**Protein abundance in human K562 chronic myeloid leukemia cells (1 to 281 of 3936)**

K562 was derived from a patient with chronic myeloid leukemia in blast crisis. It carries the BCR-ABL1 fusion and has some erythroid features. Whole-cell lysates of cultured cells were digested, fractionated at high pH and analysed by label-free mass spectrometry, as part of a search for peptides translated from long non-coding RNAs.

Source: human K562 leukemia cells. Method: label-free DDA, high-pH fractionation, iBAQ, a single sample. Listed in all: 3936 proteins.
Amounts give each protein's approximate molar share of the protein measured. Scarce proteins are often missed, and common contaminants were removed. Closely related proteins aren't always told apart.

Histone H4 (H4C1): 2.1%; Tubulin alpha-1B chain (TUBA1B/TUBA4A): 1.3%; Profilin-1 (PFN1): 1.2%; Histone H2A type 1-J (H2AC14/H2AC11/H2AJ/…): 1.2%; Alpha-enolase (ENO1): 1.1%; Tubulin beta-4B chain (TUBB4B/TUBB4A): 1.1%; Actin, cytoplasmic 1 (ACTB): 1.1%; Large ribosomal subunit protein eL18 (RPL18): 1.1%; 10 kDa heat shock protein, mitochondrial (HSPE1): 1%; Histone H2B type 1-C/E/F/G/I (H2BC4/H2BC12): 0.91%; Heat shock protein HSP 90-beta (HSP90AB1): 0.9%.
Histone H3.3 (H3-3A): 0.9%; Large ribosomal subunit protein P1 (RPLP1): 0.84%; Ran-specific GTPase-activating protein (RANBP1): 0.82%; Large ribosomal subunit protein P2 (RPLP2): 0.8%; Glyceraldehyde-3-phosphate dehydrogenase (GAPDH): 0.79%; Nascent polypeptide-associated complex subunit alpha (NACA): 0.78%; Macrophage migration inhibitory factor (MIF): 0.75%; Ubiquitin-ribosomal protein eS31 fusion protein (RPS27A/UBA52): 0.73%; Large ribosomal subunit protein eL22 (RPL22): 0.72%; Large ribosomal subunit protein uL15 (RPL27A): 0.71%; Heat shock cognate 71 kDa protein (HSPA8): 0.71%.
Peroxiredoxin-1 (PRDX1): 0.71%; L-lactate dehydrogenase A chain (LDHA): 0.7%; Heterogeneous nuclear ribonucleoprotein D0 (HNRNPD): 0.66%; Small ribosomal subunit protein uS11 (RPS14): 0.64%; GTP-binding nuclear protein Ran (RAN): 0.64%; Heterogeneous nuclear ribonucleoprotein A1 (HNRNPA1): 0.64%; Tubulin beta chain (TUBB): 0.6%; Cofilin-1 (CFL1): 0.57%; Peptidyl-prolyl cis-trans isomerase A (PPIA): 0.57%; Heterogeneous nuclear ribonucleoproteins C1/C2 (HNRNPC): 0.57%; Large ribosomal subunit protein uL23 (RPL23A): 0.55%.
60 kDa heat shock protein, mitochondrial (HSPD1): 0.52%; Small ribosomal subunit protein uS2 (RPSA): 0.51%; Elongation factor 2 (EEF2): 0.5%; Large ribosomal subunit protein uL11 (RPL12): 0.49%; 14-3-3 protein zeta/delta (YWHAZ): 0.48%; Malate dehydrogenase, mitochondrial (MDH2): 0.48%; Triosephosphate isomerase (TPI1): 0.46%; Small ribosomal subunit protein eS12 (RPS12): 0.45%; Small ribosomal subunit protein eS25 (RPS25): 0.45%; Small ribosomal subunit protein eS8 (RPS8): 0.45%; Heterogeneous nuclear ribonucleoproteins A2/B1 (HNRNPA2B1): 0.45%.
Elongation factor 1-alpha 1 (EEF1A1): 0.43%; Peroxiredoxin-6 (PRDX6): 0.43%; Fructose-bisphosphate aldolase A (ALDOA): 0.42%; Small ribosomal subunit protein uS3 (RPS3): 0.42%; ATP synthase F(1) complex subunit beta, mitochondrial (ATP5F1B): 0.41%; Myotrophin (MTPN): 0.38%; Ribosomal protein eS27-like (RPS27L): 0.37%; Small ribosomal subunit protein uS12 (RPS23): 0.37%; T-complex protein 1 subunit theta (CCT8): 0.36%; Serine/arginine-rich splicing factor 7 (SRSF7/SRSF3): 0.35%; Glutathione S-transferase P (GSTP1): 0.35%.
Large ribosomal subunit protein uL13 (RPL13A): 0.35%; Large ribosomal subunit protein eL20 (RPL18A): 0.35%; Small ribosomal subunit protein eS6 (RPS6): 0.35%; Small ribosomal subunit protein eS17 (RPS17): 0.35%; Large ribosomal subunit protein eL32 (RPL32): 0.35%; Transgelin-2 (TAGLN2): 0.34%; Enhancer of rudimentary homolog (ERH): 0.34%; Heat shock 70 kDa protein 1A (HSPA1A/HSPA1B): 0.34%; Fascin (FSCN1): 0.33%; Large ribosomal subunit protein eL24 (RPL24): 0.33%; Large ribosomal subunit protein uL4 (RPL4): 0.33%.
Eukaryotic initiation factor 4A-I (EIF4A1): 0.33%; Coiled-coil-helix-coiled-coil-helix domain-containing protein 2 (CHCHD2/CHCHD2P9): 0.32%; Small ribosomal subunit protein uS10 (RPS20): 0.32%; Large ribosomal subunit protein uL14 (RPL23): 0.32%; Large ribosomal subunit protein eL14 (RPL14): 0.32%; Small ribosomal subunit protein uS9 (RPS16): 0.31%; Small ribosomal subunit protein eS19 (RPS19): 0.31%; Small ribosomal subunit protein uS5 (RPS2): 0.31%; Stathmin (STMN1): 0.3%; L-lactate dehydrogenase B chain (LDHB): 0.29%; Small ribosomal subunit protein uS15 (RPS13): 0.29%.
Small ribosomal subunit protein eS10 (RPS10/RPS10P5): 0.28%; Cytochrome c (CYCS): 0.28%; Chloride intracellular channel protein 1 (CLIC1): 0.28%; Ubiquitin-like FUBI-ribosomal protein eS30 fusion protein (FAU): 0.27%; Nucleoside diphosphate kinase B (NME2): 0.27%; Poly(rC)-binding protein 2 (PCBP2): 0.27%; Large ribosomal subunit protein eL30 (RPL30): 0.26%; Large ribosomal subunit protein eL21 (RPL21): 0.26%; Translationally-controlled tumor protein (TPT1): 0.26%; Spliceosome RNA helicase DDX39B (DDX39B): 0.25%; Ras-related C3 botulinum toxin substrate 2 (RAC2): 0.25%.
Large ribosomal subunit protein eL8 (RPL7A): 0.25%; Superoxide dismutase [Cu-Zn] (SOD1): 0.25%; Small ribosomal subunit protein uS4 (RPS9): 0.24%; Activated RNA polymerase II transcriptional coactivator p15 (SUB1): 0.24%; Phosphoglycerate kinase 1 (PGK1): 0.24%; T-complex protein 1 subunit gamma (CCT3): 0.24%; ATP synthase F(0) complex subunit k, mitochondrial (ATP5MK): 0.24%; Small nuclear ribonucleoprotein Sm D2 (SNRPD2): 0.24%; Chromobox protein homolog 3 (CBX3): 0.24%; Transaldolase (TALDO1): 0.23%; Small ribosomal subunit protein eS4, X isoform (RPS4X/RPS4Y1): 0.23%.
Ribosomal protein L10 (RPL10): 0.23%; Putative protein FAM10A4 (ST13P4/ST13): 0.23%; Phosphoglycerate mutase 1 (PGAM1): 0.22%; Tyrosine-protein kinase receptor (DKFZp686J1372): 0.22%; ATP synthase F(1) complex subunit alpha, mitochondrial (ATP5F1A): 0.22%; Large ribosomal subunit protein uL18 (RPL5): 0.22%; Eukaryotic translation initiation factor 5A-1 (EIF5A/EIF5AL1): 0.22%; Pyruvate kinase PKM (PKM): 0.22%; Elongation factor 1-gamma (EEF1G): 0.22%; 14-3-3 protein epsilon (YWHAE): 0.22%; Adenosylhomocysteinase (AHCY): 0.22%.
Protein S100-A11 (S100A11): 0.21%; T-complex protein 1 subunit alpha (TCP1): 0.21%; Bifunctional phosphoribosylaminoimidazole carboxylase/phosphoribosylaminoimidazole succinocarboxamide synthetase (PAICS): 0.21%; Nucleolin (NCL): 0.21%; Small ribosomal subunit protein RACK1 (RACK1): 0.21%; Elongation factor 1-beta (EEF1B2): 0.21%; Large ribosomal subunit protein uL29 (RPL35): 0.21%; T-complex protein 1 subunit beta (CCT2): 0.21%; Prostaglandin E synthase 3 (PTGES3): 0.2%; Heterogeneous nuclear ribonucleoprotein M (HNRNPM): 0.2%; Large ribosomal subunit protein uL6 (RPL9): 0.2%.
Large ribosomal subunit protein uL2 (RPL8): 0.2%; Small nuclear ribonucleoprotein Sm D1 (SNRPD1): 0.19%; 14-3-3 protein theta (YWHAQ): 0.19%; Large ribosomal subunit protein eL43 (RPL37A): 0.19%; Phosphatidylethanolamine-binding protein 1 (PEBP1): 0.19%; Large ribosomal subunit protein uL1 (RPL10A): 0.18%; Large ribosomal subunit protein uL5 (RPL11): 0.18%; Heterogeneous nuclear ribonucleoprotein H (HNRNPH1): 0.18%; Nucleosome assembly protein 1-like 1 (NAP1L1): 0.18%; Large ribosomal subunit protein uL22 (RPL17): 0.18%; Large ribosomal subunit protein uL30 (RPL7): 0.18%.
Keratin, type II cytoskeletal 8 (KRT8): 0.18%; Small ribosomal subunit protein eS1 (RPS3A): 0.17%; Prohibitin 1 (PHB1): 0.17%; RNA-binding protein FUS (FUS): 0.17%; T-complex protein 1 subunit epsilon (CCT5): 0.16%; High mobility group protein B1 (HMGB1/HMGB1P1): 0.16%; Transforming protein RhoA (RHOA): 0.16%; Heat shock protein HSP 90-alpha (HSP90AA1): 0.16%; Vimentin (VIM): 0.16%; Rho GDP-dissociation inhibitor 1 (ARHGDIA): 0.16%; Large ribosomal subunit protein eL36 (RPL36): 0.16%.
Alpha-actinin-4 (ACTN4): 0.16%; T-complex protein 1 subunit eta (CCT7): 0.16%; Heat shock protein beta-1 (HSPB1): 0.15%; Protein disulfide-isomerase A3 (PDIA3): 0.15%; ADP-ribosylation factor 1 (ARF1/ARF3): 0.15%; Stress-70 protein, mitochondrial (HSPA9): 0.15%; Peptidyl-prolyl cis-trans isomerase B (PPIB): 0.15%; Glutathione S-transferase omega-1 (GSTO1): 0.15%; High mobility group protein B2 (HMGB2): 0.15%; T-complex protein 1 subunit delta (CCT4): 0.15%; 6-phosphogluconate dehydrogenase, decarboxylating (PGD): 0.15%.
Citrate synthase, mitochondrial (CS): 0.15%; Small ribosomal subunit protein uS17 (RPS11): 0.15%; Endoplasmic reticulum chaperone BiP (HSPA5): 0.15%; Inorganic pyrophosphatase (PPA1): 0.15%; Bifunctional purine biosynthesis protein ATIC (ATIC): 0.15%; Probable ATP-dependent RNA helicase DDX17 (DDX17): 0.15%; Heterogeneous nuclear ribonucleoprotein K (HNRNPK): 0.15%; Elongin-B (ELOB): 0.15%; Proteasome subunit beta type-5 (PSMB5): 0.14%; Mitochondrial import inner membrane translocase subunit Tim13 (TIMM13): 0.14%; Signal peptidase complex subunit 1 (SPCS1): 0.14%.
Crk-like protein (CRKL): 0.14%; ATP synthase F(0) complex subunit g, mitochondrial (ATP5MG): 0.14%; Small nuclear ribonucleoprotein Sm D3 (SNRPD3): 0.14%; Non-selective voltage-gated ion channel VDAC1 (VDAC1): 0.14%; Eukaryotic translation initiation factor 6 (EIF6): 0.14%; Small ribosomal subunit protein uS7 (RPS5): 0.14%; Acidic leucine-rich nuclear phosphoprotein 32 family member A (ANP32A): 0.14%; Large ribosomal subunit protein eL38 (RPL38): 0.14%; Heterogeneous nuclear ribonucleoprotein U (HNRNPU): 0.14%; Proteasome subunit alpha type-5 (PSMA5): 0.14%; Elongation factor 1-delta (EEF1D): 0.13%.
Proliferation-associated protein 2G4 (PA2G4): 0.13%; Synaptotagmin binding cytoplasmic RNA interacting protein (SYNCRIP): 0.13%; Cold-inducible RNA-binding protein (CIRBP): 0.13%; Leucine-rich repeat-containing protein 59 (LRRC59): 0.13%; Small ribosomal subunit protein eS21 (RPS21): 0.13%; Ras-related protein Rap-1b (RAP1B/RAP1BL): 0.13%; Stress-induced-phosphoprotein 1 (STIP1): 0.13%; Histone H1.2 (H1-2/H1-4/H1-3): 0.13%; Signal recognition particle 14 kDa protein (SRP14): 0.13%; ADP/ATP translocase 2 (SLC25A5): 0.12%; Proteasome subunit alpha type-4 (PSMA4): 0.12%.
Eukaryotic translation initiation factor 3 subunit K (EIF3K): 0.12%; Proliferating cell nuclear antigen (PCNA): 0.12%; ELAV-like protein 1 (ELAVL1): 0.12%; Plastin-2 (LCP1): 0.12%; Large ribosomal subunit protein eL15 (RPL15): 0.12%; Heterogeneous nuclear ribonucleoprotein A3 (HNRNPA3): 0.12%; ATP synthase peripheral stalk subunit OSCP, mitochondrial (ATP5PO): 0.12%; Poly(rC)-binding protein 1 (PCBP1): 0.12%; Large ribosomal subunit protein uL3 (RPL3): 0.12%; Transcription intermediary factor 1-beta (TRIM28): 0.12%; ATP-dependent RNA helicase A (DHX9): 0.11%.
Acidic leucine-rich nuclear phosphoprotein 32 family member B (ANP32B): 0.11%; Non-selective voltage-gated ion channel VDAC2 (VDAC2): 0.11%; Proteasome subunit alpha type-7 (PSMA7/PSMA8): 0.11%; Proteasome subunit alpha type-6 (PSMA6): 0.11%; Deoxyuridine 5'-triphosphate nucleotidohydrolase (DUT): 0.11%; Serine/threonine-protein phosphatase PP1-alpha catalytic subunit (PPP1CA/PPP1CC): 0.11%; RuvB-like 2 (RUVBL2): 0.11%; Rab GDP dissociation inhibitor beta (GDI2): 0.11%; T-complex protein 1 subunit zeta (CCT6A): 0.11%; D-dopachrome decarboxylase (DDT/DDTL): 0.11%; Glucose-6-phosphate isomerase (GPI): 0.11%.
Large ribosomal subunit protein eL6 (RPL6): 0.11%; Methylosome subunit pICln (CLNS1A): 0.1%; Large ribosomal subunit protein uL10 (RPLP0): 0.1%; Ras-related protein Rab-6A (RAB6A): 0.1%; Elongation factor Tu, mitochondrial (TUFM): 0.1%; Y-box-binding protein 1 (YBX1): 0.1%; 14-3-3 protein gamma (YWHAG): 0.099%; RNA-binding motif protein, X chromosome (RBMX/RBMXL1): 0.098%; Acyl carrier protein, mitochondrial (NDUFAB1): 0.098%; Malate dehydrogenase, cytoplasmic (MDH1): 0.097%; Eukaryotic translation initiation factor 4H (EIF4H): 0.097%.
Cytosolic Fe-S cluster assembly factor NUBP2 (NUBP2): 0.097%; Caprin-1 (CAPRIN1): 0.096%; 14-3-3 protein beta/alpha (YWHAB): 0.096%; Flavin reductase (NADPH) (BLVRB): 0.096%; Aspartate aminotransferase, mitochondrial (GOT2): 0.095%; Replication protein A 32 kDa subunit (RPA2): 0.095%; Heterogeneous nuclear ribonucleoprotein L (HNRNPL): 0.094%; S-phase kinase-associated protein 1 (SKP1): 0.094%; 28 kDa heat- and acid-stable phosphoprotein (PDAP1): 0.094%; Moesin (MSN): 0.093%; Galectin-1 (LGALS1): 0.091%.
Cyclin-dependent kinase 1 (CDK1): 0.091%; Importin subunit beta-1 (KPNB1): 0.091%; Splicing factor U2AF 65 kDa subunit (U2AF2): 0.09%; Keratin, type I cytoskeletal 18 (KRT18): 0.09%; Fatty acid-binding protein 5 (FABP5): 0.089%; Proteasome activator complex subunit 3 (PSME3): 0.089%; Fatty acid synthase (FASN): 0.089%; Splicing factor, proline- and glutamine-rich (SFPQ): 0.089%; Cytochrome c oxidase subunit NDUFA4 (NDUFA4): 0.089%; Solute carrier family 25 member 3 (SLC25A3): 0.088%; Mitochondrial import receptor subunit TOM40 homolog (TOMM40): 0.087%.
Cytochrome c oxidase subunit 4 isoform 1, mitochondrial (COX4I1): 0.087%; Electron transfer flavoprotein subunit alpha, mitochondrial (ETFA): 0.086%; Uroporphyrinogen decarboxylase (UROD): 0.086%; Heterogeneous nuclear ribonucleoprotein A/B (HNRNPAB): 0.085%; Actin-related protein 2/3 complex subunit 4 (ARPC4): 0.085%; Eukaryotic translation initiation factor 3 subunit J (EIF3J): 0.084%; Cell division control protein 42 homolog (CDC42): 0.083%; Calmodulin-3 (CALM3/CALM2/CALM1): 0.082%; Polyadenylate-binding protein 1 (PABPC1): 0.082%; Dihydrolipoyl dehydrogenase, mitochondrial (DLD): 0.082%; Programmed cell death protein 5 (PDCD5): 0.081%.
Transferrin receptor protein 1 (A8K6Q8): 0.081%; Eukaryotic translation initiation factor 1 (EIF1/EIF1B): 0.081%; Prefoldin subunit 2 (PFDN2): 0.081%; ADP-sugar pyrophosphatase (NUDT5): 0.081%; Electron transfer flavoprotein subunit beta (ETFB): 0.08%; Protein disulfide-isomerase A6 (PDIA6): 0.08%; Thymosin beta-4 (TMSB4X): 0.08%; Transitional endoplasmic reticulum ATPase (VCP): 0.079%; Cytochrome c oxidase subunit 5B, mitochondrial (COX5B): 0.079%; Non-selective voltage-gated ion channel VDAC3 (VDAC3): 0.079%; Polyadenylate-binding protein 4 (PABPC4): 0.078%.
Heat shock 70 kDa protein 6 (HSPA6/HSPA7): 0.078%; Acidic leucine-rich nuclear phosphoprotein 32 family member E (ANP32E): 0.078%; Catechol O-methyltransferase (COMT): 0.078%; Importin subunit alpha-1 (KPNA2): 0.078%; NF110b (F4ZW66): 0.077%; Calnexin (CANX): 0.075%; Calreticulin (CALR): 0.075%; Low molecular weight phosphotyrosine protein phosphatase (ACP1): 0.075%; Inosine-5'-monophosphate dehydrogenase 2 (IMPDH2): 0.075%; Adenylyl cyclase-associated protein 1 (CAP1): 0.075%; Far upstream element-binding protein 2 (KHSRP): 0.075%.
Translocon-associated protein subunit delta (SSR4): 0.075%; F-actin-capping protein subunit alpha-1 (CAPZA1): 0.075%; 3-hydroxyacyl-CoA dehydrogenase type-2 (HSD17B10): 0.075%; Endoplasmic reticulum resident protein 29 (ERP29): 0.074%; Nuclear migration protein nudC (NUDC): 0.073%; ATP synthase F(1) complex subunit gamma, mitochondrial (ATP5F1C): 0.073%.

The top of the list consists of histones, tubulins, ribosomal proteins, chaperones and glycolytic enzymes, which is typical of a fast-growing cultured line. Erythroid beta-spectrin is detected, though at a low level.